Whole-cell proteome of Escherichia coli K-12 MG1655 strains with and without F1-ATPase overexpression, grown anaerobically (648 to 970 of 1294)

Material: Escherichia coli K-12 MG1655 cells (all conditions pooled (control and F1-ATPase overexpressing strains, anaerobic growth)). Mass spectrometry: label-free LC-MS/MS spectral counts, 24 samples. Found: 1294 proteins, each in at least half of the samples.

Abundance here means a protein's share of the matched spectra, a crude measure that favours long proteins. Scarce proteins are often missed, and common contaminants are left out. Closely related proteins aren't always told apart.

ghrB (Glyoxylate/hydroxypyruvate reductase B) | 0.035%
galK (Galactokinase) | 0.035%
plsB (Glycerol-3-phosphate acyltransferase) | 0.035%
sspB (Stringent starvation protein B) | 0.035%
bioD1 (ATP-dependent dethiobiotin synthetase BioD 1) | 0.035%
yciO (Uncharacterized protein YciO) | 0.035%
ynfB (UPF0482 protein YnfB) | 0.035%
gnsB (Protein GnsB) | 0.035%
rlmI (Ribosomal RNA large subunit methyltransferase I) | 0.034%
nrdA (Ribonucleoside-diphosphate reductase 1 subunit alpha) | 0.034%
cysA (Sulfate/thiosulfate import ATP-binding protein CysA) | 0.034%
cysD (Sulfate adenylyltransferase subunit 2) | 0.034%
purE (N5-carboxyaminoimidazole ribonucleotide mutase) | 0.034%
yjiM (Putative dehydratase subunit YjiM) | 0.034%
thiD (Hydroxymethylpyrimidine/phosphomethylpyrimidine kinase) | 0.034%
hybC (Hydrogenase-2 large chain) | 0.034%
rof (Protein rof) | 0.034%
rpsH (Small ribosomal subunit protein uS8) | 0.034%
yiaF (Uncharacterized protein YiaF) | 0.034%
nfuA (Fe/S biogenesis protein NfuA) | 0.034%
glf (UDP-galactopyranose mutase) | 0.034%
mtnN (5'-methylthioadenosine/S-adenosylhomocysteine nucleosidase) | 0.033%
uspD (Universal stress protein D) | 0.033%
cnoX (Chaperedoxin) | 0.033%
yejK (Nucleoid-associated protein YejK) | 0.033%
ybhB (UPF0098 protein YbhB) | 0.033%
ybiB (Uncharacterized protein YbiB) | 0.033%
frdB (Fumarate reductase iron-sulfur subunit) | 0.033%
ydbK (Probable pyruvate-flavodoxin oxidoreductase) | 0.033%
yceH (UPF0502 protein YceH) | 0.033%
sodB (Superoxide dismutase [Fe]) | 0.033%
hxpA (Hexitol phosphatase A) | 0.033%
queF (NADPH-dependent 7-cyano-7-deazaguanine reductase) | 0.033%
miaB (tRNA-2-methylthio-N(6)-dimethylallyladenosine synthase) | 0.033%
slt (Soluble lytic murein transglycosylase) | 0.033%
yedF (Putative sulfur carrier protein YedF) | 0.032%
yjjI (Uncharacterized protein YjjI) | 0.032%
ppsA (Phosphoenolpyruvate synthase) | 0.032%
pepA (Cytosol aminopeptidase) | 0.032%
seqA (Negative modulator of initiation of replication) | 0.032%
cra (Catabolite repressor/activator) | 0.032%
minE (Cell division topological specificity factor) | 0.032%
glnG (DNA-binding transcriptional regulator NtrC) | 0.032%
mdoD (Glucans biosynthesis protein D) | 0.032%
psd (Phosphatidylserine decarboxylase proenzyme) | 0.032%
fabG (3-oxoacyl-[acyl-carrier-protein] reductase FabG) | 0.032%
dadA (D-amino acid dehydrogenase) | 0.032%
cspA (Cold shock protein CspA) | 0.031%
obgE (GTPase ObgE/CgtA) | 0.031%
dsbA (Thiol:disulfide interchange protein DsbA) | 0.031%
mnmG (tRNA uridine 5-carboxymethylaminomethyl modification enzyme MnmG) | 0.031%
yeeZ (Protein YeeZ) | 0.031%
otsA (Trehalose-6-phosphate synthase) | 0.031%
nagA (N-acetylglucosamine-6-phosphate deacetylase) | 0.031%
iaaA (Isoaspartyl peptidase) | 0.031%
tnaA (Tryptophanase) | 0.031%
raiA (Ribosome-associated inhibitor A) | 0.031%
yqgE (UPF0301 protein YqgE) | 0.031%
ygiF (Inorganic triphosphatase) | 0.031%
nrdD (Anaerobic ribonucleoside-triphosphate reductase) | 0.031%
metC (Cystathionine beta-lyase MetC) | 0.031%
rdgC (Recombination-associated protein RdgC) | 0.031%
lysA (Diaminopimelate decarboxylase) | 0.031%
yajG (Uncharacterized lipoprotein YajG) | 0.03%
erpA (Iron-sulfur cluster insertion protein ErpA) | 0.03%
msyB (Acidic protein MsyB) | 0.03%
mog (Molybdopterin adenylyltransferase) | 0.03%
aroK (Shikimate kinase 1) | 0.03%
rapZ (RNase adapter protein RapZ) | 0.03%
aroH (Phospho-2-dehydro-3-deoxyheptonate aldolase, Trp-sensitive) | 0.03%
ygfB (UPF0149 protein YgfB) | 0.03%
glsA1 (Glutaminase 1) | 0.03%
lptM (LPS-assembly lipoprotein LptM) | 0.03%
fur (Ferric uptake regulation protein) | 0.03%
wecB (UDP-N-acetylglucosamine 2-epimerase) | 0.029%
glyQ (Glycine--tRNA ligase alpha subunit) | 0.029%
pflA (Pyruvate formate-lyase 1-activating enzyme) | 0.029%
dsbC (Thiol:disulfide interchange protein DsbC) | 0.029%
ligA (DNA ligase) | 0.029%
sodC (Superoxide dismutase [Cu-Zn]) | 0.029%
hycG (Formate hydrogenlyase subunit 7) | 0.029%
pepD (Cytosol non-specific dipeptidase) | 0.029%
ssb (Single-stranded DNA-binding protein) | 0.029%
tdk (Thymidine kinase) | 0.029%
trmD (tRNA (guanine-N(1)-)-methyltransferase) | 0.029%
cmk (Cytidylate kinase) | 0.029%
lexA (LexA repressor) | 0.029%
mnmE (tRNA modification GTPase MnmE) | 0.029%
yajL (Protein/nucleic acid deglycase 3) | 0.029%
ppiA (Peptidyl-prolyl cis-trans isomerase A) | 0.028%
tsx (Nucleoside-specific channel-forming protein Tsx) | 0.028%
ddlA (D-alanine--D-alanine ligase A) | 0.028%
aroC (Chorismate synthase) | 0.028%
argF (Ornithine carbamoyltransferase subunit F) | 0.028%
elaB (Protein ElaB) | 0.028%
fnr (Fumarate and nitrate reduction regulatory protein) | 0.028%
xthA (Exodeoxyribonuclease III) | 0.028%
gutQ (Arabinose 5-phosphate isomerase GutQ) | 0.028%
bglA (6-phospho-beta-glucosidase BglA) | 0.028%
rbfA (30S ribosome-binding factor) | 0.028%
amn (AMP nucleosidase) | 0.028%
lipA (Lipoyl synthase) | 0.028%
ddlB (D-alanine--D-alanine ligase B) | 0.028%
ilvH (Acetolactate synthase isozyme 3 small subunit) | 0.028%
yihD (Protein YihD) | 0.028%
uspA (Universal stress protein A) | 0.028%
ybbO (Uncharacterized oxidoreductase YbbO) | 0.028%
ubiG (Ubiquinone biosynthesis O-methyltransferase) | 0.027%
gstA (Glutathione S-transferase GstA) | 0.027%
msrB (Peptide methionine sulfoxide reductase MsrB) | 0.027%
hisI (Histidine biosynthesis bifunctional protein HisIE) | 0.027%
fbp (Fructose-1,6-bisphosphatase class 1) | 0.027%
usg (USG-1 protein) | 0.027%
ybeD (UPF0250 protein YbeD) | 0.027%
lpxD (UDP-3-O-(3-hydroxymyristoyl)glucosamine N-acyltransferase) | 0.027%
lptB (Lipopolysaccharide export system ATP-binding protein LptB) | 0.027%
yfgM (Ancillary SecYEG translocon subunit) | 0.027%
trmJ (tRNA (cytidine/uridine-2'-O-)-methyltransferase TrmJ) | 0.026%
hrpA (ATP-dependent RNA helicase HrpA) | 0.026%
yjjX (Inosine/xanthosine triphosphatase) | 0.026%
uvrA (UvrABC system protein A) | 0.026%
cspD (Cold shock-like protein CspD) | 0.026%
rfbC (dTDP-4-dehydrorhamnose 3,5-epimerase) | 0.026%
ftsY (Signal recognition particle receptor FtsY) | 0.026%
yciT (Uncharacterized HTH-type transcriptional regulator YciT) | 0.026%
hydN (Electron transport protein HydN) | 0.026%
yciI (Protein YciI) | 0.026%
parC (DNA topoisomerase 4 subunit A) | 0.026%
yjaG (Uncharacterized protein YjaG) | 0.026%
nadA (Quinolinate synthase) | 0.026%
rcsB (Transcriptional regulatory protein RcsB) | 0.026%
kbl (2-amino-3-ketobutyrate coenzyme A ligase) | 0.026%
ubiE (Ubiquinone/menaquinone biosynthesis C-methyltransferase UbiE) | 0.025%
yeaO (Uncharacterized protein YeaO) | 0.025%
lolA (Outer-membrane lipoprotein carrier protein) | 0.025%
menI (1,4-dihydroxy-2-naphthoyl-CoA hydrolase) | 0.025%
creA (Protein CreA) | 0.025%
gadC (Glutamate/gamma-aminobutyrate antiporter) | 0.025%
yfcZ (UPF0381 protein YfcZ) | 0.025%
can (Carbonic anhydrase 2) | 0.025%
ansA (L-asparaginase 1) | 0.025%
hemY (Protein HemY) | 0.025%
bioB (Biotin synthase) | 0.024%
dnaX (DNA polymerase III subunit tau) | 0.024%
yaaA (DNA-binding and peroxide stress resistance protein YaaA) | 0.024%
ynjE (Thiosulfate sulfurtransferase YnjE) | 0.024%
nuoA (NADH-quinone oxidoreductase subunit A) | 0.024%
rpiA (Ribose-5-phosphate isomerase A) | 0.024%
cusB (Cation efflux system protein CusB) | 0.024%
csrA (Carbon storage regulator) | 0.024%
tyrB (Aromatic-amino-acid aminotransferase) | 0.024%
agaR (Putative aga operon transcriptional repressor) | 0.024%
osmB (Osmotically-inducible lipoprotein B) | 0.024%
epd (D-erythrose-4-phosphate dehydrogenase) | 0.024%
yodD (Uncharacterized protein YodD) | 0.024%
argB (Acetylglutamate kinase) | 0.024%
poxB (Pyruvate dehydrogenase [ubiquinone]) | 0.024%
mlaF (Intermembrane phospholipid transport system ATP-binding protein MlaF) | 0.024%
aroD (3-dehydroquinate dehydratase) | 0.023%
lolD (Lipoprotein-releasing system ATP-binding protein LolD) | 0.023%
folP (Dihydropteroate synthase) | 0.023%
yggN (Uncharacterized protein YggN) | 0.023%
purR (HTH-type transcriptional repressor PurR) | 0.023%
ispF (2-C-methyl-D-erythritol 2,4-cyclodiphosphate synthase) | 0.023%
pspE (Thiosulfate sulfurtransferase PspE) | 0.023%
ubiI (2-octaprenylphenol hydroxylase) | 0.023%
yagU (Inner membrane protein YagU) | 0.023%
yfcD (Uncharacterized Nudix hydrolase YfcD) | 0.023%
ydiH (Uncharacterized protein YdiH) | 0.023%
lolB (Outer-membrane lipoprotein LolB) | 0.023%
lysU (Lysine--tRNA ligase, heat inducible) | 0.023%
grxD (Glutaredoxin 4) | 0.023%
grxA (Glutaredoxin 1) | 0.023%
mreC (Cell shape-determining protein MreC) | 0.023%
crp (DNA-binding transcriptional dual regulator CRP) | 0.023%
rsmE (Ribosomal RNA small subunit methyltransferase E) | 0.023%
pitA (Low-affinity inorganic phosphate transporter PitA) | 0.023%
moeB (Molybdopterin-synthase adenylyltransferase) | 0.022%
kdsC (3-deoxy-D-manno-octulosonate 8-phosphate phosphatase KdsC) | 0.022%
der (GTPase Der) | 0.022%
yccX (Acylphosphatase) | 0.022%
ybcJ (Putative RNA-binding protein YbcJ) | 0.022%
trhP (tRNA hydroxylation protein P) | 0.022%
trpGD (Bifunctional protein TrpGD) | 0.022%
ompR (DNA-binding dual transcriptional regulator OmpR) | 0.022%
yidR (Uncharacterized protein YidR) | 0.022%
acnA (Aconitate hydratase A) | 0.022%
treA (Periplasmic trehalase) | 0.022%
curA (NADPH-dependent curcumin reductase) | 0.022%
gcvT (Aminomethyltransferase) | 0.022%
fumB (Fumarate hydratase class I, anaerobic) | 0.022%
rsfS (Ribosomal silencing factor RsfS) | 0.022%
galE (UDP-glucose 4-epimerase) | 0.022%
radA (DNA repair protein RadA) | 0.022%
coaBC (Coenzyme A biosynthesis bifunctional protein CoaBC) | 0.022%
nlpE (Lipoprotein NlpE) | 0.022%
ihfB (Integration host factor subunit beta) | 0.021%
fmt (Methionyl-tRNA formyltransferase) | 0.021%
yjgR (Uncharacterized protein YjgR) | 0.021%
ybjX (Uncharacterized protein YbjX) | 0.021%
parE (DNA topoisomerase 4 subunit B) | 0.021%
deaD (ATP-dependent RNA helicase DeaD) | 0.021%
yhbY (RNA-binding protein YhbY) | 0.021%
preT (NAD-dependent dihydropyrimidine dehydrogenase subunit PreT) | 0.021%
ihfA (Integration host factor subunit alpha) | 0.021%
ilvG (Acetolactate synthase isozyme 2 large subunit) | 0.021%
purN (Phosphoribosylglycinamide formyltransferase) | 0.021%
narJ (Nitrate reductase molybdenum cofactor assembly chaperone NarJ) | 0.021%
bepA (Beta-barrel assembly-enhancing protease) | 0.021%
yheO (Uncharacterized protein YheO) | 0.021%
ydcL (Uncharacterized lipoprotein YdcL) | 0.021%
gcvP (Glycine dehydrogenase (decarboxylating)) | 0.021%
sohB (Probable protease SohB) | 0.021%
hslJ (Heat shock protein HslJ) | 0.021%
ymdB (O-acetyl-ADP-ribose deacetylase) | 0.021%
wbbI (Beta-1,6-galactofuranosyltransferase WbbI) | 0.021%
gcvR (Glycine cleavage system transcriptional repressor) | 0.021%
glpK (Glycerol kinase) | 0.021%
thiM (Hydroxyethylthiazole kinase) | 0.021%
nagB (Glucosamine-6-phosphate deaminase) | 0.021%
mdtF (Multidrug resistance protein MdtF) | 0.021%
efp (Elongation factor P) | 0.02%
lptA (Lipopolysaccharide export system protein LptA) | 0.02%
yfhM (Alpha-2-macroglobulin) | 0.02%
yiiM (Protein YiiM) | 0.02%
ycaC (Probable hydrolase YcaC) | 0.02%
uvrB (UvrABC system protein B) | 0.02%
secF (Protein translocase subunit SecF) | 0.02%
yidC (Membrane protein insertase YidC) | 0.02%
moaC (Cyclic pyranopterin monophosphate synthase) | 0.02%
nirD (Nitrite reductase (NADH) small subunit) | 0.02%
nudJ (Phosphatase NudJ) | 0.02%
gatC (PTS system galactitol-specific EIIC component) | 0.02%
selA (L-seryl-tRNA(Sec) selenium transferase) | 0.02%
frmR (Transcriptional repressor FrmR) | 0.02%
speD (S-adenosylmethionine decarboxylase proenzyme) | 0.02%
tolA (Tol-Pal system protein TolA) | 0.02%
yjdM (Protein YjdM) | 0.02%
pepE (Peptidase E) | 0.02%
fruK (1-phosphofructokinase) | 0.02%
mlaA (Intermembrane phospholipid transport system lipoprotein MlaA) | 0.02%
ubiH (2-octaprenyl-6-methoxyphenol hydroxylase) | 0.02%
fimA (Type-1 fimbrial protein, A chain) | 0.02%
msbA (ATP-dependent lipid A-core flippase) | 0.02%
ytfP (Gamma-glutamylcyclotransferase family protein YtfP) | 0.02%
nuoB (NADH-quinone oxidoreductase subunit B) | 0.019%
tabA (Toxin-antitoxin biofilm protein TabA) | 0.019%
hycF (Formate hydrogenlyase subunit 6) | 0.019%
yniA (Probable ketoamine kinase YniA) | 0.019%
zntA (Zinc/cadmium/lead-transporting P-type ATPase) | 0.019%
glgP (Glycogen phosphorylase) | 0.019%
hpt (Hypoxanthine phosphoribosyltransferase) | 0.019%
fimC (Chaperone protein FimC) | 0.019%
nrfA (Cytochrome c-552) | 0.019%
rob (Right origin-binding protein) | 0.019%
deoA (Thymidine phosphorylase) | 0.019%
kch (Voltage-gated potassium channel Kch) | 0.019%
asmA (Protein AsmA) | 0.019%
nlpD (Murein hydrolase activator NlpD) | 0.019%
hxpB (Hexitol phosphatase B) | 0.019%
truD (tRNA pseudouridine synthase D) | 0.019%
secY (Protein translocase subunit SecY) | 0.019%
tdh (L-threonine 3-dehydrogenase) | 0.018%
corC (Magnesium and cobalt efflux protein CorC) | 0.018%
thiE (Thiamine-phosphate synthase) | 0.018%
rluD (Ribosomal large subunit pseudouridine synthase D) | 0.018%
nrfC (Protein NrfC) | 0.018%
rpsN (Small ribosomal subunit protein uS14) | 0.018%
alaA (Glutamate-pyruvate aminotransferase AlaA) | 0.018%
ybiT (Probable ATP-binding protein YbiT) | 0.018%
potF (Putrescine-binding periplasmic protein PotF) | 0.018%
gstB (Glutathione S-transferase GstB) | 0.018%
codB (Cytosine permease) | 0.018%
rimP (Ribosome maturation factor RimP) | 0.018%
yhjJ (Protein YhjJ) | 0.018%
dut (Deoxyuridine 5'-triphosphate nucleotidohydrolase) | 0.018%
dnaB (Replicative DNA helicase DnaB) | 0.018%
smpB (SsrA-binding protein) | 0.018%
yiaD (Probable lipoprotein YiaD) | 0.018%
bamD (Outer membrane protein assembly factor BamD) | 0.018%
fadL (Long-chain fatty acid transport protein) | 0.018%
cpxR (Transcriptional regulatory protein CpxR) | 0.018%
hybO (Hydrogenase-2 small chain) | 0.018%
fumA (Fumarate hydratase class I, aerobic) | 0.018%
fre (NAD(P)H-flavin reductase) | 0.018%
ptsN (Nitrogen regulatory protein) | 0.018%
zapA (Cell division protein ZapA) | 0.018%
ynfD (Uncharacterized protein YnfD) | 0.018%
pth (Peptidyl-tRNA hydrolase) | 0.018%
gloC (Hydroxyacylglutathione hydrolase GloC) | 0.018%
avtA (Valine--pyruvate aminotransferase) | 0.017%
elaA (Protein ElaA) | 0.017%
tsaE (tRNA threonylcarbamoyladenosine biosynthesis protein TsaE) | 0.017%
yciH (Uncharacterized protein YciH) | 0.017%
modA (Molybdate-binding protein ModA) | 0.017%
ynjB (Protein YnjB) | 0.017%
trmA (tRNA/tmRNA (uracil-C(5))-methyltransferase) | 0.017%
rhlE (ATP-dependent RNA helicase RhlE) | 0.017%
pntB (NAD(P) transhydrogenase subunit beta) | 0.017%
yigA (Uncharacterized protein YigA) | 0.017%
gmhB (D-glycero-beta-D-manno-heptose-1,7-bisphosphate 7-phosphatase) | 0.017%
add (Adenosine deaminase) | 0.017%
mppA (Periplasmic murein peptide-binding protein MppA) | 0.017%
gadA (Glutamate decarboxylase alpha) | 0.017%
rsmB (Ribosomal RNA small subunit methyltransferase B) | 0.017%
metR (HTH-type transcriptional regulator MetR) | 0.017%
alaC (Glutamate-pyruvate aminotransferase AlaC) | 0.017%
yfaY (NMN amidohydrolase-like protein YfaY) | 0.017%
ybgC (Acyl-CoA thioester hydrolase YbgC) | 0.017%
argE (Acetylornithine deacetylase) | 0.017%
lpxA (Acyl-[acyl-carrier-protein]--UDP-N-acetylglucosamine O-acyltransferase) | 0.017%
rraB (Regulator of ribonuclease activity B) | 0.017%
mak (Fructokinase) | 0.017%
malT (HTH-type transcriptional regulator MalT) | 0.017%
sufB (Iron-sulfur cluster assembly protein SufB) | 0.017%
ung (Uracil-DNA glycosylase) | 0.017%
apt (Adenine phosphoribosyltransferase) | 0.017%
ppnP (Pyrimidine/purine nucleoside phosphorylase) | 0.017%
glnE (Bifunctional glutamine synthetase adenylyltransferase/adenylyl-removing enzyme) | 0.017%
tatE (Sec-independent protein translocase protein TatE) | 0.017%
murG (UDP-N-acetylglucosamine--N-acetylmuramyl-(pentapeptide) pyrophosphoryl-undecaprenol N-acetylglucosamine transferase) | 0.016%
mukE (Chromosome partition protein MukE) | 0.016%
yciN (Protein YciN) | 0.016%